## HDLBP High density lipoprotein binding protein in Oryctolagus cuniculus

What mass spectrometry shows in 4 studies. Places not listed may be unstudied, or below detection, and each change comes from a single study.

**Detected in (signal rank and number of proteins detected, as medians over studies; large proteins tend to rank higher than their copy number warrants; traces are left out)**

- heart left ventricle — no. 440 of 4300 (1 study)
- liver — no. 310 of 800 (3 studies, 280 to 430)
- liver (Oryctolagus cuniculus with Rabbit haemorrhagic disease virus) — no. 380 of 1200 (1 study)